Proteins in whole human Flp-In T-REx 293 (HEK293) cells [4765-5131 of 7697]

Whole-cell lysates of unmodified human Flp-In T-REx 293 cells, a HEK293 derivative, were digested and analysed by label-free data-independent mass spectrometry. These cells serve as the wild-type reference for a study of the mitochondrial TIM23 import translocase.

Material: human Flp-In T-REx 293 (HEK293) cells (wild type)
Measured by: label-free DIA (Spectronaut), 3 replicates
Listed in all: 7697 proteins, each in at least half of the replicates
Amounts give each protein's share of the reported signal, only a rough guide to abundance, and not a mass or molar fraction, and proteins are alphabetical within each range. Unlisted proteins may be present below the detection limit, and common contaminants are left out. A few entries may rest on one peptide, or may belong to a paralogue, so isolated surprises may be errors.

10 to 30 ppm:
AAK1; ABHD16A; ACAP2; ACP6; ACSS2; ACTR5; ACYP2; ADA; ADNP2; AIFM2; AIG1; AKAP13; AMBRA1; ANK2.
ANKMY2; ANKRD13D; APAF1; ARHGAP26; ARHGEF10; ARID1B; ARL15; ARL5B; ARSA; ASB3; ASNSD1; ATG101; ATP13A3; ATP7B.
ATRN; BACC1; BCKDK; BCL7C; BDH2; BLOC1S3; BLTP3A; BOD1L1; BRAP; BRCA1; BRIP1; BUD13; C1orf198; CAAP1.
CAMK1D; CARMIL1; CC2D1B; CCNC; CCNL2; CDAN1; CDC42BPB; CDC42EP1; CDC7; CDCA2; CDK5RAP1; CDS2; CDYL; CENPB.
CEP192; CEP76; CERS1; CHKA; CHML; CHN1; CIAO2A; CLCN3; CLK1; CLK2; CLN3; CMC1; CMTR2; COG3.
COL4A1; COMMD10; COMMD3; COQ7; CRELD2; CROT; CXorf38; DCP1A; DESI1; DESI2; DGAT1; DGKE; DHX35; DIABLO.
DIPK1B; DIS3L; DLX6; DMAC2L; DNAJC6; DNM3; DOCK11; DOHH; DUS1L; DYNLL2; EBF3; ECE1; ECSIT; EEF1AKMT4/EEF1AKMT4-ECE2.
EEF2K; EHHADH; ENDOD1; ENGASE; ENTR1; EPG5; EPHB1; EPHX2; ERG28; FAM20B; FAM3A; FAM76A; FBXO11; FBXO30.
FITM2; FIZ1; FKBP14; FKBP15; FN1; FNTB; FOXO1; FOXP4; GATA4; GCC2; GFM2; GHDC; GIT2; GNAO1.
GNG12; GOLGA4; GPAM; GPATCH11; GSTCD; GTF2H2; H6PD; HASPIN; HAUS3; HAUS7; HECTD4; HMGN1; HOXC10; HPCAL1.
HSCB; HSF1; HYCC1; IER3IP1; IFT70A; INPP5K; INTS15; INTS6; IQSEC1; ISCA1; ITGA1; ITGA4; ITGA8; ITSN1.
KAT6B; KCTD10; KCTD9; KDM2B; KDM4B; KIFAP3; KMT2B; LDB1; LETMD1; LGALSL; LIMK2; LIN37; LIN9; LRFN1.
LRIG2; LZTR1; MACO1; MALSU1; MAP2K6; MAP3K4; MARS2; MCCC1; MEAK7; MED18; MED30; MED6; METAP1D; MFSD3.
MICAL3; MICALL1; MIER1; MLYCD; MMADHC; MNX1; MRPL32; MRPL33; MRPL57; MRPS14; MRPS25; MRS2; MTHFR; MTHFSD.
MTMR12; MYD88; MYO18A; MZT2A; NAA30; NADSYN1; NANP; NCKIPSD; NCOA1; NDUFA7; NDUFAF5; NDUFB6; NDUFV3; NEFM.
NEIL2; NEK3; NEK4; NEURL4; NFU1; NFX1; NOA1; NRBP1; NSUN6; NT5C; NT5DC3; NUDT15; OIP5; OSBPL2.
OTUD5; PALS1; PAM; PAN2; PARD6G; PARL; PARVA; PCSK6; PDLIM3; PDRG1; PFKFB3; PHLDB1; PKN3; PLCD1.
PLCL2; POLG2; POLR2K; POMGNT1; PPIP5K1; PPP1R9B; PPP3CC; PPP3R1; PRKCH; PRKCZ; PRKD2; PSD3; PSMG4; PTPRF.
PTPRG; PXK; RAB29; RAB31; RAB8B; RAD51; RAD51AP1; RAD54L2; RDH10; RFK; RNF214; RNF26; RNF34; RNF41.
ROR2; RP9; RPAIN; RPUSD3; RTTN; RWDD2B; RYBP; SCAP; SCFD2; SEC61A2; SELENOF; SELENOH; SELENOT; SGK3.
SGTB; SH3BP4; SINHCAF; SKA2; SLC11A2; SLC23A2; SLC35A3; SLC35F6; SLU7; SMARCA2; SMARCAL1; SMG7; SMYD2; SNAP29.
SNAPIN; SNX15; SNX7; SOX2; SPAST; SPATS2; SPC24; SPINT2; SPPL2A; SRC; SREK1IP1; SSX2IP; STAM2; STAMBPL1.
STIM2; STK39; STX3; STXBP5; SUV39H1; SVIL; SYP; SYVN1; TAF2; TAF7; TANC1; TAPBP; TAPT1; TBC1D17.
TBC1D23; TBC1D2B; TCTN3; TEX30; TFAP2A; THNSL1; TLCD3A; TM2D3; TMED8; TMEM106C; TMEM131; TMEM161A; TMEM245; TMLHE.
TMX4; TNIK; TRAF4; TSC1; TSEN15; TSPO; TTC21B; TTC39C; TTL; TTPAL; TTYH3; TXNL4B; TXNRD3; UBP1.
UCK1; UNC119; UNK; URM1; USP34; WASHC3; WHR1; YIF1B; ZCCHC9; ZFP36L2; ZFYVE1; ZGPAT; ZNF281; ZNF318.
ZNF451; ZNF574; ZNF787.